Os06g0136800 (ATP-dependent Clp protease proteolytic subunit) in Oryza sativa

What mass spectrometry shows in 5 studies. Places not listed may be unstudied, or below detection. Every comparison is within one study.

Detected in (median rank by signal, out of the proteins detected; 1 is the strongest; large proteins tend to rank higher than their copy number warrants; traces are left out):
leaf: rank 2500 of 7500 (3 studies, 2300 to 4200)
seedling: rank 2500 of 4200 (1 study)
shoot (Oryza sativa with Rhizoctonia solani): rank 3000 of 4300 (1 study)